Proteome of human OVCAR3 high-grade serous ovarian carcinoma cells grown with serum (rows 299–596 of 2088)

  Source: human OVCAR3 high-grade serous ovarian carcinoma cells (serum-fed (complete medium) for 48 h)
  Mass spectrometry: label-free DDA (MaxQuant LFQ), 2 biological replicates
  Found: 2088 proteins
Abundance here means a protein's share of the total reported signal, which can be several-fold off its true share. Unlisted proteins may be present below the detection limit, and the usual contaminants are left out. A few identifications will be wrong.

  PA2G4, Proliferation-associated protein 2G4; 0.06%
  CAPZA1, F-actin-capping protein subunit alpha-1; 0.059%
  RPS13, Small ribosomal subunit protein uS15; 0.059%
  GPI, Glucose-6-phosphate isomerase; 0.059%
  ECHS1, Enoyl-CoA hydratase, mitochondrial; 0.059%
  PGD, 6-phosphogluconate dehydrogenase, decarboxylating; 0.059%
  CAST, Calpastatin; 0.058%
  DYNLL2, Dynein light chain 2, cytoplasmic; 0.058%
  YBX3, Y-box-binding protein 3; 0.058%
  COX5B, Cytochrome c oxidase subunit 5B, mitochondrial; 0.058%
  HNRNPH2, Heterogeneous nuclear ribonucleoprotein H2; 0.058%
  TPT1, Translationally-controlled tumor protein; 0.058%
  RPL35A, Large ribosomal subunit protein eL33; 0.057%
  UQCRC2, Cytochrome b-c1 complex subunit 2, mitochondrial; 0.057%
  RPN1, Dolichyl-diphosphooligosaccharide--protein glycosyltransferase subunit 1; 0.057%
  ATP5PD, ATP synthase peripheral stalk subunit d, mitochondrial; 0.057%
  SLIRP, SRA stem-loop-interacting RNA-binding protein, mitochondrial; 0.057%
  STRAP, Serine-threonine kinase receptor-associated protein; 0.057%
  RPL7A, Large ribosomal subunit protein eL8; 0.057%
  RPL23A, Large ribosomal subunit protein uL23; 0.056%
  PCBP2, Poly(rC)-binding protein 2; 0.056%
  VDAC3, Non-selective voltage-gated ion channel VDAC3; 0.056%
  SHMT2, Serine hydroxymethyltransferase, mitochondrial; 0.056%
  RPL9, Large ribosomal subunit protein uL6; 0.056%
  SH3BGRL3, SH3 domain-binding glutamic acid-rich-like protein 3; 0.056%, detected in 1 of 2
  LMNB2, Lamin-B2; 0.056%
  CCT6A, T-complex protein 1 subunit zeta; 0.055%
  FH, Fumarate hydratase, mitochondrial; 0.055%
  AKAP12, A-kinase anchor protein 12; 0.055%
  DYNC1H1, Cytoplasmic dynein 1 heavy chain 1; 0.055%
  ATP5ME, ATP synthase F(0) complex subunit e, mitochondrial; 0.054%
  SUCLG1, Succinate--CoA ligase [ADP/GDP-forming] subunit alpha, mitochondrial; 0.054%
  HSPA4, Heat shock 70 kDa protein 4; 0.054%
  RUVBL1, RuvB-like 1; 0.054%
  RCN2, Reticulocalbin-2; 0.054%
  EIF4B, Eukaryotic translation initiation factor 4B; 0.054%, detected in 1 of 2
  EIF3G, Eukaryotic translation initiation factor 3 subunit G; 0.053%
  RAB7A, Ras-related protein Rab-7a; 0.053%
  SNRPA, U1 small nuclear ribonucleoprotein A; 0.053%
  MAP4, Microtubule-associated protein 4; 0.053%
  LGALS3, Galectin-3; 0.053%
  UBE2L3/UBE2L5, Ubiquitin-conjugating enzyme E2 L3; 0.052%, detected in 1 of 2
  NUCKS1, Nuclear ubiquitous casein and cyclin-dependent kinase substrate 1; 0.052%
  COX17, Cytochrome c oxidase copper chaperone; 0.052%
  CS, Citrate synthase, mitochondrial; 0.052%
  ILF3, Interleukin enhancer-binding factor 3; 0.051%
  PHGDH, D-3-phosphoglycerate dehydrogenase; 0.051%
  TIMM13, Mitochondrial import inner membrane translocase subunit Tim13; 0.051%
  FAU, Ubiquitin-like FUBI-ribosomal protein eS30 fusion protein; 0.051%
  MSN, Moesin; 0.051%
  TPD52, Tumor protein D52; 0.051%
  YWHAG, 14-3-3 protein gamma; 0.051%
  CHMP4B, Charged multivesicular body protein 4b; 0.05%
  WDR1, WD repeat-containing protein 1; 0.05%
  RBM8A, RNA-binding protein 8A; 0.05%
  SQSTM1, Sequestosome-1; 0.05%
  CNN2, Calponin-2; 0.05%
  UBE2N/UBE2NL, Ubiquitin-conjugating enzyme E2 N; 0.05%
  MARCKS, Myristoylated alanine-rich C-kinase substrate; 0.05%
  PEA15, Astrocytic phosphoprotein PEA-15; 0.05%, detected in 1 of 2
  CSE1L, Exportin-2; 0.05%
  RAB6A, Ras-related protein Rab-6A; 0.049%
  UQCRC1, Cytochrome b-c1 complex subunit 1, mitochondrial; 0.049%
  EIF2S1, Eukaryotic translation initiation factor 2 subunit 1; 0.049%
  G6PD, Glucose-6-phosphate 1-dehydrogenase; 0.048%
  SF3B2, Splicing factor 3B subunit 2; 0.048%
  SNU13, NHP2-like protein 1; 0.048%
  RBM3, RNA-binding protein 3; 0.048%
  SNRPD2, Small nuclear ribonucleoprotein Sm D2; 0.048%
  CTSB, Cathepsin B; 0.047%
  SF1, Splicing factor 1; 0.047%
  GRPEL1, GrpE protein homolog 1, mitochondrial; 0.047%
  RBBP4, Histone-binding protein RBBP4; 0.047%
  ATP1A1, Sodium/potassium-transporting ATPase subunit alpha-1; 0.047%
  RPS15A, Small ribosomal subunit protein uS8; 0.047%
  OCIAD1, OCIA domain-containing protein 1; 0.047%
  RPL24, Large ribosomal subunit protein eL24; 0.047%, detected in 1 of 2
  DYNLRB1/DYNLRB2, Dynein light chain roadblock-type 1; 0.046%
  PDAP1, 28 kDa heat- and acid-stable phosphoprotein; 0.046%
  PSMA5, Proteasome subunit alpha type-5; 0.046%
  KTN1, Kinectin; 0.046%
  RPL38, Large ribosomal subunit protein eL38; 0.046%
  TXNDC5, Thioredoxin domain-containing protein 5; 0.045%
  GSN, Gelsolin; 0.045%
  RPS27, Small ribosomal subunit protein eS27; 0.045%
  DNAJB11, DnaJ homolog subfamily B member 11; 0.045%
  SSB, Lupus La protein; 0.045%
  ATOX1, Copper transport protein ATOX1; 0.045%, detected in 1 of 2
  UBQLN1, Ubiquilin-1; 0.045%, detected in 1 of 2
  SRSF9, Serine/arginine-rich splicing factor 9; 0.045%
  CTNNA1, Catenin alpha-1; 0.045%
  APMAP, Adipocyte plasma membrane-associated protein; 0.044%
  LAMTOR5, Ragulator complex protein LAMTOR5; 0.044%
  PRPF19, Pre-mRNA-processing factor 19; 0.043%
  ILF2, Interleukin enhancer-binding factor 2; 0.043%
  CDKN2A, Cyclin-dependent kinase inhibitor 2A; 0.043%
  KPNB1, Importin subunit beta-1; 0.043%
  CCT4, T-complex protein 1 subunit delta; 0.043%
  HADHA, Trifunctional enzyme subunit alpha, mitochondrial; 0.043%
  CCT2, T-complex protein 1 subunit beta; 0.043%
  KHSRP, Far upstream element-binding protein 2; 0.042%
  COX7A2, Cytochrome c oxidase subunit 7A2, mitochondrial; 0.042%
  RAD23B, UV excision repair protein RAD23 homolog B; 0.042%
  CNPY2, Protein canopy homolog 2; 0.042%
  SNRPD3, Small nuclear ribonucleoprotein Sm D3; 0.042%
  CTTN, Src substrate cortactin; 0.042%
  RPL10A, Large ribosomal subunit protein uL1; 0.042%
  ANP32B, Acidic leucine-rich nuclear phosphoprotein 32 family member B; 0.042%
  FKBP4, Peptidyl-prolyl cis-trans isomerase FKBP4; 0.041%
  SAFB, Scaffold attachment factor B1; 0.041%
  POLR2A, DNA-directed RNA polymerase II subunit RPB1; 0.041%, detected in 1 of 2
  ETFA, Electron transfer flavoprotein subunit alpha, mitochondrial; 0.041%
  RPL18A, Large ribosomal subunit protein eL20; 0.041%, detected in 1 of 2
  DLST, Dihydrolipoyllysine-residue succinyltransferase component of 2-oxoglutarate dehydrogenase complex, mitochondrial; 0.041%
  FBL, rRNA 2'-O-methyltransferase fibrillarin; 0.041%
  YWHAH, 14-3-3 protein eta; 0.041%
  LGALS3BP, Galectin-3-binding protein; 0.041%
  DCTN2, Dynactin subunit 2; 0.041%
  RTRAF, RNA transcription, translation and transport factor protein; 0.041%
  PSMD2, 26S proteasome non-ATPase regulatory subunit 2; 0.04%
  PFDN2, Prefoldin subunit 2; 0.04%
  EIF4G1, Eukaryotic translation initiation factor 4 gamma 1; 0.04%
  STOML2, Stomatin-like protein 2, mitochondrial; 0.04%
  CCDC6, Coiled-coil domain-containing protein 6; 0.04%
  DDX39B, Spliceosome RNA helicase DDX39B; 0.04%
  RHOA/RHOC, Transforming protein RhoA; 0.04%
  RPS7, Small ribosomal subunit protein eS7; 0.04%
  ECI1, Enoyl-CoA delta isomerase 1, mitochondrial; 0.04%
  TFRC, Transferrin receptor protein 1; 0.04%
  DDOST, Dolichyl-diphosphooligosaccharide--protein glycosyltransferase 48 kDa subunit; 0.04%
  JUP, Junction plakoglobin; 0.039%
  HSD17B4, Peroxisomal multifunctional enzyme type 2; 0.039%
  ACTR3, Actin-related protein 3; 0.039%
  PSIP1, PC4 and SFRS1-interacting protein; 0.039%
  NAP1L4, Nucleosome assembly protein 1-like 4; 0.039%
  MYL3/MYL1, Myosin light chain 3; 0.039%
  FKBP1A, Peptidyl-prolyl cis-trans isomerase FKBP1A; 0.038%
  FKBP3, Peptidyl-prolyl cis-trans isomerase FKBP3; 0.038%
  BOLA2, BolA-like protein 2; 0.038%
  FLNB, Filamin-B; 0.038%
  PUF60, Poly(U)-binding-splicing factor PUF60; 0.038%
  DDX17, Probable ATP-dependent RNA helicase DDX17; 0.038%
  LRPPRC, Leucine-rich PPR motif-containing protein, mitochondrial; 0.038%
  RPS9, Small ribosomal subunit protein uS4; 0.038%
  HEXIM1, Protein HEXIM1; 0.038%
  VCL, Vinculin; 0.038%
  SPTBN1, Spectrin beta chain, non-erythrocytic 1; 0.037%
  RPL28, Large ribosomal subunit protein eL28; 0.037%, detected in 1 of 2
  CARHSP1, Calcium-regulated heat-stable protein 1; 0.037%, detected in 1 of 2
  RTN4, Reticulon-4; 0.037%
  JPT2, Jupiter microtubule associated homolog 2; 0.037%
  CAPNS1, Calpain small subunit 1; 0.037%
  GATD3, Glutamine amidotransferase-like class 1 domain-containing protein 3, mitochondrial; 0.037%
  AK2, Adenylate kinase 2, mitochondrial; 0.037%
  IGF2BP3, Insulin-like growth factor 2 mRNA-binding protein 3; 0.037%
  SNRPF, Small nuclear ribonucleoprotein F; 0.037%
  RPL23, Large ribosomal subunit protein uL14; 0.036%
  EIF2S2, Eukaryotic translation initiation factor 2 subunit 2; 0.036%
  EIF4H, Eukaryotic translation initiation factor 4H; 0.036%
  BSG, Basigin; 0.036%
  FKBP2, Peptidyl-prolyl cis-trans isomerase FKBP2; 0.036%
  SLC34A2, Sodium-dependent phosphate transport protein 2B; 0.036%
  CAP1, Adenylyl cyclase-associated protein 1; 0.036%
  MIX23, Protein MIX23; 0.036%
  ANP32E, Acidic leucine-rich nuclear phosphoprotein 32 family member E; 0.036%, detected in 1 of 2
  TPR, Nucleoprotein TPR; 0.036%, detected in 1 of 2
  VPS16, Vacuolar protein sorting-associated protein 16 homolog; 0.036%, detected in 1 of 2
  BTF3, Transcription factor BTF3; 0.036%, detected in 1 of 2
  MACROH2A1, Core histone macro-H2A.1; 0.036%
  CAPZB, F-actin-capping protein subunit beta; 0.036%
  SSRP1, FACT complex subunit SSRP1; 0.035%
  CACYBP, Calcyclin-binding protein; 0.035%
  RPS5, Small ribosomal subunit protein uS7; 0.035%
  HYOU1, Hypoxia up-regulated protein 1; 0.035%
  TUBB3, Tubulin beta-3 chain; 0.035%
  ZYX, Zyxin; 0.035%, detected in 1 of 2
  CHCHD3, MICOS complex subunit MIC19; 0.035%
  RAB11B/RAB11A, Ras-related protein Rab-11B; 0.034%
  U2AF1, Splicing factor U2AF 35 kDa subunit; 0.034%
  GAGE2D/GAGE2A/GAGE2B/…, G antigen 2D; 0.034%, detected in 1 of 2
  TCEA1, Transcription elongation factor A protein 1; 0.034%, detected in 1 of 2
  CTNNB1, Catenin beta-1; 0.034%
  PDCD6, Programmed cell death protein 6; 0.034%
  RDX, Radixin; 0.034%
  CRABP2, Cellular retinoic acid-binding protein 2; 0.034%, detected in 1 of 2
  CDK1, Cyclin-dependent kinase 1; 0.034%
  AIFM1, Apoptosis-inducing factor 1, mitochondrial; 0.034%
  CAT, Catalase; 0.034%
  RPS6, Small ribosomal subunit protein eS6; 0.034%
  SDF2L1, Stromal cell-derived factor 2-like protein 1; 0.034%
  GART, Trifunctional purine biosynthetic protein adenosine-3; 0.034%
  CALD1, Caldesmon; 0.034%
  CCT5, T-complex protein 1 subunit epsilon; 0.033%
  LRRC59, Leucine-rich repeat-containing protein 59; 0.033%
  PSMC3, 26S proteasome regulatory subunit 6A; 0.033%
  NDUFB10, NADH dehydrogenase [ubiquinone] 1 beta subcomplex subunit 10; 0.033%
  TRA2B, Transformer-2 protein homolog beta; 0.033%
  PSMA7, Proteasome subunit alpha type-7; 0.033%
  UGDH, UDP-glucose 6-dehydrogenase; 0.033%
  PSMC6, 26S proteasome regulatory subunit 10B; 0.033%
  TXNDC12, Thioredoxin domain-containing protein 12; 0.033%
  ARPC3, Actin-related protein 2/3 complex subunit 3; 0.033%
  XRCC6, X-ray repair cross-complementing protein 6; 0.033%
  DNAJA1, DnaJ homolog subfamily A member 1; 0.032%
  PFDN6, Prefoldin subunit 6; 0.032%
  MANF, Mesencephalic astrocyte-derived neurotrophic factor; 0.032%
  TNKS1BP1, 182 kDa tankyrase-1-binding protein; 0.032%
  KGD4, Alpha-ketoglutarate dehydrogenase component 4; 0.032%
  RPL21, Large ribosomal subunit protein eL21; 0.032%
  DYNLL1, Dynein light chain 1, cytoplasmic; 0.032%
  PAICS, Bifunctional phosphoribosylaminoimidazole carboxylase/phosphoribosylaminoimidazole succinocarboxamide synthetase; 0.032%
  NHERF1, Na(+)/H(+) exchange regulatory cofactor NHE-RF1; 0.031%
  RBM4, RNA-binding protein 4; 0.031%
  GNAI2, Guanine nucleotide-binding protein G(i) subunit alpha-2; 0.031%
  NUCB1, Nucleobindin-1; 0.031%
  DFFA, DNA fragmentation factor subunit alpha; 0.031%, detected in 1 of 2
  UBE2V1, Ubiquitin-conjugating enzyme E2 variant 1; 0.031%
  RPS24, Small ribosomal subunit protein eS24; 0.031%
  TFAM, Transcription factor A, mitochondrial; 0.031%
  SEC13, Protein SEC13 homolog; 0.031%
  CTSD, Cathepsin D; 0.031%
  TIMM8A, Mitochondrial import inner membrane translocase subunit Tim8 A; 0.031%
  EIF6, Eukaryotic translation initiation factor 6; 0.031%
  LAD1, Ladinin-1; 0.031%
  CLIC1, Chloride intracellular channel protein 1; 0.03%
  NQO1, NAD(P)H dehydrogenase [quinone] 1; 0.03%
  DPY30, Protein dpy-30 homolog; 0.03%
  VAT1, Synaptic vesicle membrane protein VAT-1 homolog; 0.03%
  TMED10, Transmembrane emp24 domain-containing protein 10; 0.03%
  COX4I1, Cytochrome c oxidase subunit 4 isoform 1, mitochondrial; 0.03%
  RAB1A, Ras-related protein Rab-1A; 0.03%
  U2AF2, Splicing factor U2AF 65 kDa subunit; 0.03%
  HSP90AB2P, Putative heat shock protein HSP 90-beta 2; 0.03%
  RBM14, RNA-binding protein 14; 0.03%
  PGRMC1, Membrane-associated progesterone receptor component 1; 0.03%
  PPA2, Inorganic pyrophosphatase 2, mitochondrial; 0.03%
  SMAP, Small acidic protein; 0.03%, detected in 1 of 2
  PFDN4, Prefoldin subunit 4; 0.029%, detected in 1 of 2
  SEPTIN9, Septin-9; 0.029%
  ANXA11, Annexin A11; 0.029%
  ACTL6A, Actin-like protein 6A; 0.029%
  TUBB6, Tubulin beta-6 chain; 0.029%
  RPL27A, Large ribosomal subunit protein uL15; 0.029%
  HMGA1, High mobility group protein HMG-I/HMG-Y; 0.029%, detected in 1 of 2
  SF3B5, Splicing factor 3B subunit 5; 0.029%
  CHORDC1, Cysteine and histidine-rich domain-containing protein 1; 0.029%, detected in 1 of 2
  NUDC, Nuclear migration protein nudC; 0.029%
  CTNND1, Catenin delta-1; 0.029%
  IPO7, Importin-7; 0.029%
  EPPK1, Epiplakin; 0.028%
  NDUFA8, NADH dehydrogenase [ubiquinone] 1 alpha subcomplex subunit 8; 0.028%
  PSMC4, 26S proteasome regulatory subunit 6B; 0.028%
  MTCH2, Mitochondrial carrier homolog 2; 0.028%
  PSMD1, 26S proteasome non-ATPase regulatory subunit 1; 0.028%
  IGF2BP2, Insulin-like growth factor 2 mRNA-binding protein 2; 0.028%
  PDHB, Pyruvate dehydrogenase E1 component subunit beta, mitochondrial; 0.028%
  PABPN1/BCL2L2, Polyadenylate-binding protein 2; 0.028%
  FUBP3, Far upstream element-binding protein 3; 0.028%
  BCLAF1, Bcl-2-associated transcription factor 1; 0.028%
  TOMM22, Mitochondrial import receptor subunit TOM22 homolog; 0.028%
  GNB2, Guanine nucleotide-binding protein G(I)/G(S)/G(T) subunit beta-2; 0.028%
  LTA4H, Leukotriene A-4 hydrolase; 0.028%
  ENSA, Alpha-endosulfine; 0.028%
  EIF3K, Eukaryotic translation initiation factor 3 subunit K; 0.028%, detected in 1 of 2
  HADHB, Trifunctional enzyme subunit beta, mitochondrial; 0.028%
  RPL17, Large ribosomal subunit protein uL22; 0.028%
  LMCD1, LIM and cysteine-rich domains protein 1; 0.028%
  PSMD9, 26S proteasome non-ATPase regulatory subunit 9; 0.028%
  PTBP3, Polypyrimidine tract-binding protein 3; 0.027%
  ALDH18A1, Delta-1-pyrroline-5-carboxylate synthase; 0.027%
  APEX1, DNA repair nuclease/redox regulator APEX1; 0.027%
  ARF3/ARF1, ADP-ribosylation factor 3; 0.027%
  HNRNPR, Heterogeneous nuclear ribonucleoprotein R; 0.027%
  RPS17, Small ribosomal subunit protein eS17; 0.027%
  AHSA1, Activator of 90 kDa heat shock protein ATPase homolog 1; 0.027%
  PSMB7, Proteasome subunit beta type-7; 0.027%
  TIMM10, Mitochondrial import inner membrane translocase subunit Tim10; 0.027%
  EIF1AX/EIF1AY, Eukaryotic translation initiation factor 1A, X-chromosomal; 0.027%
  RUVBL2, RuvB-like 2; 0.027%
  SF3B1, Splicing factor 3B subunit 1; 0.027%
  PPP1CA, Serine/threonine-protein phosphatase PP1-alpha catalytic subunit; 0.027%
  TMOD3, Tropomodulin-3; 0.027%
  PNP, Purine nucleoside phosphorylase; 0.027%, detected in 1 of 2
  SRSF10, Serine/arginine-rich splicing factor 10; 0.027%
  PSME1, Proteasome activator complex subunit 1; 0.027%, detected in 1 of 2
  TXNL1, Thioredoxin-like protein 1; 0.027%, detected in 1 of 2
  KPNA2, Importin subunit alpha-1; 0.027%
  SNRPE, Small nuclear ribonucleoprotein E; 0.027%
  TLN1, Talin-1; 0.026%
  MBOAT7, Membrane-bound acylglycerophosphatidylinositol O-acyltransferase MBOAT7; 0.026%
  HNRNPUL1, Heterogeneous nuclear ribonucleoprotein U-like protein 1; 0.026%
  EIF3J, Eukaryotic translation initiation factor 3 subunit J; 0.026%
  PSMD4, 26S proteasome non-ATPase regulatory subunit 4; 0.026%
  CSTB, Cystatin-B; 0.026%
  PPP2R1A, Serine/threonine-protein phosphatase 2A 65 kDa regulatory subunit A alpha isoform; 0.026%
  GDI2, Rab GDP dissociation inhibitor beta; 0.026%
  RPS11, Small ribosomal subunit protein uS17; 0.026%
  NUCB2, Nucleobindin-2; 0.026%